Vastus lateralis muscle proteins in long-term strength-trained versus untrained men

Resting biopsies of the human vastus lateralis were compared between men with at least 15 years of regular strength training and healthy men who had exercised less than twice a week over the same period. Biopsies were taken at least 72 hours after the last exercise bout, so the comparison concerns the baseline muscle proteome and not the acute response to lifting.

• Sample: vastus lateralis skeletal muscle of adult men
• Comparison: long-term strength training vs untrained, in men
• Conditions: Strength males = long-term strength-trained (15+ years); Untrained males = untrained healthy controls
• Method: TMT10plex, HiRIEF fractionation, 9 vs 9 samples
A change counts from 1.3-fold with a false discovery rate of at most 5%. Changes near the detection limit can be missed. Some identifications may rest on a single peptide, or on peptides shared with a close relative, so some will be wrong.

Of 4540 proteins tested, 1 was higher and none lower in “Strength males” than in “Untrained males”.

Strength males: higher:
• Pannexin-1 (PANX1)  2.1×, q=0.02

Pannexin-1 is a plasma-membrane channel that can release ATP and other small metabolites from cells. It stands alone here, so it is best treated as a lead and not as a pathway-level difference.